# Tapt1 (Transmembrane anterior posterior transformation protein 1), Mus musculus [Q4VBD2]

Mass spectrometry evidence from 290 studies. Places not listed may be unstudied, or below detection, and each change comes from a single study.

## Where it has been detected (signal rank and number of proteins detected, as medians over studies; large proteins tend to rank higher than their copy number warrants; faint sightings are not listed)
- MIN6 cells [#1100 of 8300 (1 study)]
- cortex [#1300 of 6700 (1 study)]
- gastrocnemius muscle [#1000 of 3800 (4 studies, 900 to 1900)]
- bone marrow pro/pre-B cells [#1200 of 4200 (1 study)]
- B16-F10 cells [#1600 of 7400 (1 study)]
- extensor digitorum longus muscle [#1100 of 3400 (2 studies, 1000 to 1100)]
- quadriceps muscle [#1100 of 3100 (3 studies, 1100 to 1800)]
- hepatocytes [#2000 of 6600 (3 studies, 1800 to 2500)]
- muscle-tendon junction [#1500 of 3400 (1 study)]
- triceps brachii muscle [#1200 of 2000 (1 study)]
- thymus [#2400 of 7800 (3 studies, 1100 to 2500)]
- spleen B cells [#2100 of 5900 (2 studies)]
- neural retina [#2200 of 6200 (2 studies, 1300 to 3100)]
- tibialis anterior muscle [#1600 of 3000 (1 study)]
- diaphragm [#2300 of 6100 (1 study)]
- spinal cord stem cell cultures [#2100 of 4900 (1 study)]
- skeletal muscle [#1800 of 3700 (11 studies, middle half 1500 to 2100)]
- cardiomyocytes [#2300 of 5800 (2 studies, 2300 to 2400)]
- forebrain [#2800 of 7600 (1 study)]
- spleen [#2800 of 7500 (9 studies, middle half 2300 to 3500)]
- soleus muscle [#2300 of 4900 (4 studies, 1500 to 2900)]
- thoracic aorta [#2900 of 7900 (1 study)]
- primary neurons [#3100 of 9200 (1 study)]
- pancreatic islets [#3000 of 8400 (3 studies, 2900 to 4600)]
- cerebellum [#2600 of 6300 (6 studies, 1400 to 3900)]
- rectus femoris muscle [#1700 of 2700 (1 study)]
- cultured hippocampal neurons [#2300 of 4400 (1 study)]
- Paneth cells [#2400 of 4600 (1 study)]
- glomeruli [#3500 of 9700 (1 study)]
- pelvis [#2800 of 6100 (1 study)]
- Paneth cells (Mus musculus with Salmonella enterica) [#2400 of 4600 (1 study)]
- muscle [#2100 of 3500 (2 studies, 2000 to 2200)]
- T cells [#2800 of 6100 (3 studies, 2100 to 4800)]
- lymph node T cells [#3000 of 7000 (1 study)]
- podocytes [#2700 of 5500 (2 studies, 2400 to 2900)]
- activated B cells [#3200 of 7800 (2 studies, 2600 to 3900)]
- femur [#2900 of 6200 (1 study)]
- forearm bone [#2900 of 6400 (1 study)]
- heart left ventricle [#2600 of 5000 (3 studies, 2200 to 2800)]
- calvaria [#2500 of 4600 (1 study)]
- liver-recruited macrophages [#2500 of 4600 (1 study)]
- hepatoma cells [#3400 of 8600 (1 study)]
- thalamus [#3500 of 8800 (1 study)]
- naive CD4+ T cells [#2300 of 3800 (1 study)]
- colon [#3500 of 8800 (3 studies, 2000 to 5400)]
- kidney glomerulus [#3500 of 8800 (1 study)]
- liver [#2800 of 5700 (50 studies, middle half 2300 to 3200)]
- kidney tubules [#2900 of 6100 (2 studies, 2500 to 3300)]
- brain endothelial cells [#2900 of 5800 (2 studies, 2800 to 2900)]
- tendon [#2300 of 3600 (1 study)]
- dorsal root ganglion [#3600 of 8800 (2 studies, 3500 to 3700)]
- cerebral cortex [#3200 of 6800 (6 studies, 2400 to 4100)]
- left ventricle [#2700 of 4900 (4 studies, 2500 to 3200)]
- MH22a cells [#3100 of 6300 (1 study)]
- kidney [#3000 of 6000 (13 studies, middle half 2800 to 4200)]
- activated CD4+ T cells [#2600 of 4400 (1 study)]
- retina [#2900 of 5300 (6 studies, 750 to 4000)]
- muscle stem cells [#3300 of 6900 (1 study)]
- pancreas [#3400 of 7400 (2 studies, 2900 to 4000)]
- prefrontal cortex [#3200 of 6400 (1 study)]
- microglia [#3400 of 7400 (3 studies, 2200 to 4400)]
- colon epithelium (Mus musculus with Citrobacter rodentium) [#3200 of 6300 (1 study)]
- left atrium [#2900 of 5300 (2 studies, 2500 to 3400)]
- cortical neurons [#3300 of 6900 (3 studies, 2700 to 4000)]
- subcutaneous adipose tissue [#3800 of 8700 (1 study)]
- heart [#3000 of 5500 (9 studies, middle half 2200 to 3400)]
- hippocampus [#3200 of 6000 (17 studies, middle half 2800 to 3900)]
- lung [#3400 of 7000 (9 studies, middle half 2400 to 4000)]
- glomerulus [#3200 of 6200 (2 studies, 2500 to 4000)]
- right ventricle [#2900 of 4900 (3 studies, 2600 to 3300)]
- cultured microglia [#3500 of 7000 (1 study)]
- splenic red pulp macrophages [#3400 of 6400 (1 study)]
- CD4+ T cells [#3600 of 7200 (4 studies, 2700 to 4200)]
- hypothalamus [#3500 of 6700 (4 studies, 3400 to 3600)]
- right atrium [#3200 of 5500 (2 studies, 2900 to 3500)]
- marginal zone B cells [#3000 of 4900 (1 study)]
- C2C12 cells [#3600 of 7200 (1 study)]
- spinal cord neural stem cells [#3100 of 5400 (1 study)]
- splenic marginal zone B cells [#3000 of 4900 (1 study)]
- primary hepatocytes [#3000 of 4900 (2 studies, 2900 to 3100)]
- B cells [#3400 of 6000 (3 studies, 750 to 4900)]
- fibroblasts [#3900 of 7900 (1 study)]
- B16 cells [#3300 of 5600 (1 study)]
- hippocampal neurons [#3700 of 7300 (2 studies, 3400 to 4100)]
- cortical astrocytes [#3500 of 6500 (1 study)]
- CD8+ T cells [#3600 of 6800 (8 studies, middle half 3500 to 3700)]
- brown adipose tissue [#3300 of 5400 (4 studies, 2900 to 4000)]
- bone marrow [#3900 of 7600 (2 studies, 3700 to 4100)]
- brain [#3500 of 6000 (24 studies, middle half 2700 to 4200)]
- forebrain excitatory neurons [#3100 of 4700 (1 study)]
- adipose tissue [#3700 of 6500 (1 study)]
- naive CD8+ T cells [#3000 of 4300 (1 study)]
- visceral adipose tissue [#4200 of 8700 (1 study)]
- Th2 cells [#3900 of 7200 (2 studies, 3500 to 4200)]
- natural killer cells [#3100 of 4600 (1 study)]
- round spermatids [#4000 of 7000 (1 study)]
- small intestine epithelium [#3300 of 4900 (1 study)]
- testis [#4000 of 7200 (3 studies, 3200 to 4900)]
- gonadal adipose tissue [#3800 of 6400 (1 study)]
- gonadal white adipocytes [#4200 of 7600 (1 study)]
- striatum [#4400 of 7800 (3 studies, 3400 to 4400)]
- γδT17 cells [#3900 of 6100 (1 study)]
- small cell lung cancer cells [#3800 of 5700 (1 study)]
- cytotoxic T cells [#4100 of 6800 (3 studies, 3200 to 4700)]
- embryonic fibroblasts [#4200 of 6900 (10 studies, middle half 3400 to 4500)]
- preosteoclasts [#3800 of 5600 (1 study)]
- cancer-associated fibroblasts [#3800 of 5500 (1 study)]
- tenocytes [#4000 of 6200 (1 study)]
- bone marrow-derived macrophages [#4200 of 7000 (2 studies, 4000 to 4400)]
- subcutaneous white adipose tissue [#4000 of 6100 (3 studies, 3900 to 5200)]
- astrocytes [#4200 of 6800 (2 studies, 3700 to 4700)]
- colon epithelial cells [#4300 of 6800 (3 studies, 2300 to 4300)]
- pancreatic cancer cells [#4400 of 7100 (1 study)]
- NSC-34 cells [#4100 of 6300 (1 study)]
- hematopoietic progenitor cells [#4200 of 6600 (1 study)]
- intestinal epithelial cells [#4500 of 7300 (1 study)]
- embryonic stem cells [#4500 of 7200 (1 study)]
- LM3 cells [#4000 of 5800 (1 study)]
- BV-2 cells [#4400 of 7100 (2 studies, 3800 to 5100)]
- J774A.1 cells [#4100 of 5900 (1 study)]
- jejunum [#4700 of 7600 (2 studies, 3500 to 5900)]
- stomach [#4700 of 7700 (3 studies, 4500 to 5100)]
- sciatic nerve [#4600 of 7100 (2 studies, 4400 to 4800)]
- liver sinusoidal endothelial cells [#4400 of 6500 (1 study)]
- peritoneal macrophages [#4500 of 6800 (1 study)]
- ML-1 cells [#4700 of 7100 (1 study)]
- spinal cord macrophages [#5100 of 8400 (1 study)]
- lung fibroblasts [#4800 of 7100 (1 study)]
- spermatocytes [#4800 of 7000 (1 study)]
- IMG microglial cells [#5300 of 8100 (1 study)]
- intestine [#5300 of 8000 (1 study)]
- blood progenitor cells [#5500 of 8300 (1 study)]
- somites [#5400 of 7800 (1 study)]

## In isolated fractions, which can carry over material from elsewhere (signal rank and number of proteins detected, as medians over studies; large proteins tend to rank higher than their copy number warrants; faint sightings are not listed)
- GT1-7 cells, light organelle pellet [#1000 of 3500 (1 study)]
- bone marrow, membranes [#1900 of 8900 (1 study)]
- brain microvessels, microvascular fragments [#2100 of 9100 (1 study)]

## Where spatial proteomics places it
- endoplasmic reticulum (UniProt gives cytoplasm and cytoskeleton) [cortical neurons, primary neurons]
- endoplasmic reticulum and golgi apparatus (UniProt gives cytoplasm and cytoskeleton) [E14TG2a cells]

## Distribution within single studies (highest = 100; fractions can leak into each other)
- thymus 100, spleen 22, kidney 18
- microglia 100, cultured microglia 90, BV-2 cells 28
- dorsal spinal cord 100, dorsal root ganglion 82, sciatic nerve 40, paw skin 36
- fractions of 4T1 cells: 2800 g pellet 100, blebbisomes 60, large extracellular vesicles 27, motile vesicles 19, down to small extracellular vesicles 2

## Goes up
- Compound 27 Elovl1 inhibitor (7 days) vs vehicle [membrane fraction of bone marrow cells from INR leukemic mice co-cultured with bone marrow endothelial cells]: 1.7x (n=3)
- sorafenib vs DMSO [C2C12 mouse myotubes]: 1.6x (n=3)
- CD3/CD28 activation for 24 h vs non-stimulated, empty vector [primary CD4+ T cells from mice transduced with an empty vector]: 1.6x (n=4)
- CD3/CD28 activation for 48 h vs non-stimulated, empty vector [primary CD4+ T cells from mice transduced with an empty vector]: 1.6x (n=4)
- Ant2 knockout vs wild type [CD8 T cells from spleen of mice]: quantified only in Ant2 knockout (n=5)
- ZNG1 mutant vs wild type, both with Beng50 [cultured mouse cells with mutant ZNG1 vs cultured mouse cells with wild-type ZNG1]: 2x (n=4)
- 24 h 2D culture of primary hepatocytes vs whole liver [primary hepatocytes isolated from liver of adult male C57BL/6NTac mice and 2D-cultured vs liver of adult male C57BL/6NTac mice]: quantified only in Cultured 24 h (n=8)
- ERK inhibitor (24 h) vs DMSO [primary myoblasts isolated from mouse gastrocnemius muscle and expanded in culture]: 1.9x (n=3)
- zygotene vs leptotene spermatocytes [sorted male germ cells from mouse testis]: 2.8x (n=3)
- hypoxia vs normoxia, wild type [murine T cells]: 1.6x (n=4)
- pathogenic Th2 (TSLP + anti-GITR) vs classical Th2 polarisation, in HDAC1 knockout cells [in vitro polarised CD4+ T cells from spleen and lymph nodes of mice]: 1.4x (n=4)

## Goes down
- activated vs naive [primary B cells from mouse lymph nodes]: 1.7x (n=3)
- anti-IgM + IL-4 (40 h) vs naive [B cells purified from lymph nodes of adult C57BL/6 mice]: 1.7x (n=3)
- adenine-induced chronic kidney disease vs control diet, both vehicle-treated [tibial bone marrow of adult male C57BL/6JCrl mice]: 1.5x (n=5)
- Dot1l knockout vs wild type [mouse CD8 T cells activated and expanded in culture for 8 days]: 1.5x (n=4)
- day 3 vs day 0 of reprogramming, wild-type [mouse embryonic fibroblasts and early iPSC colonies during reprogramming with Yamanaka factors]: 3.1x (n=3)
- day 3 vs day 0 of reprogramming, CYLD-deficient [mouse embryonic fibroblasts and early iPSC colonies during reprogramming with Yamanaka factors]: 2.4x (n=3)
- COX10 knockout vs wild type [gastrocnemius muscle of adult male mice]: 2.2x (n=3)
- liver-specific Lonp1 knockout vs wild type [liver of mice]: 2.3x (n=3)
- Ndufs4 knockout vs non-targeting control [allograft tumors of mouse melanoma cells grown in C57BL/6 mice]: 1.6x (n=4)
- obese-mouse adipocyte EVs (ultracentrifugation) vs vehicle [SILAC heavy-labelled mouse MIN6 insulinoma cells]: 1.6x (n=4)
- Pkp2 conditional knockout vs control [right ventricle of mice]: 1.4x (n=5)

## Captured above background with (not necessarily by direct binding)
- astrocyte TurboID endfoot pull-down vs tdTomato control pull-down, both PBS-injected [streptavidin pull-downs of biotinylated proteins from isolated cortical blood vessels of adult mice with astrocyte-specific AAV expression]: quantified only in TurboID PBS (n=3)
- anti-α1 IP vs anti-Gria2/3 control IP [immunoprecipitates from mouse hippocampus extract]: 2.1x (n=4)
- hydroxylamine-treated vs no-hydroxylamine control, untreated cells [acyl-biotin exchange pull-downs from immortalized mouse bone marrow-derived macrophages]: quantified only in untreated HA+ (n=3)
- hydroxylamine-treated vs no-hydroxylamine control, LPS-stimulated cells [acyl-biotin exchange pull-downs from immortalized mouse bone marrow-derived macrophages]: quantified only in LPS HA+ (n=3)

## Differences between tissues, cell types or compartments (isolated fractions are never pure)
- MoVes vs small EVs [extracellular vesicles from mouse 4T1 breast cancer cells]: 9x higher (n=3)
- MoVes vs large EVs [extracellular vesicles from mouse 4T1 breast cancer cells]: 1.6x lower (n=3)
- kidney vs liver, ZT4 [Mus musculus nuclear extract]: 2.8x lower (n=3)
- kidney vs liver, ZT7 [Mus musculus nuclear extract]: 3.2x lower (n=3)
- pDC vs cDC2 [Mus musculus]: 2.5x higher (n=4)
- tendon vs central muscle [soleus muscle of mice, dissected into parts]: 1.8x lower (n=4)
- tendon vs muscle-tendon junction [soleus muscle of mice, dissected into parts]: 2.4x lower (n=4)
- thymus vs spleen [Mus musculus]: 4x higher (n=3)

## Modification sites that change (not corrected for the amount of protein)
- T472 phosphorylation (Q4VBD2): HBSS starvation (1 h) vs fed DMEM, in ULK1-re-expressing cells [ULK1/ULK2 double knockout mouse embryonic fibroblasts]: 1.7x lower (n=5)